Sus scrofa XP_005668988.1 – nucleoside diphosphate kinase A isoform X1

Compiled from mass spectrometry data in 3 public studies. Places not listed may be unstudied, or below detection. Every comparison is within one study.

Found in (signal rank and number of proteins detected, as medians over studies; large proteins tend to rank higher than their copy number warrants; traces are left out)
  muscle satellite cells [#94 of 2700 (1 study)]
  skeletal muscle [#460 of 1800 (2 studies, 340 to 580)]
  heart [#1000 of 1700 (1 study)]

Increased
  skeletal muscle of domestic pigs; DMD exon 52 deletion vs wild type, 4 months old: 1.7x (n=4)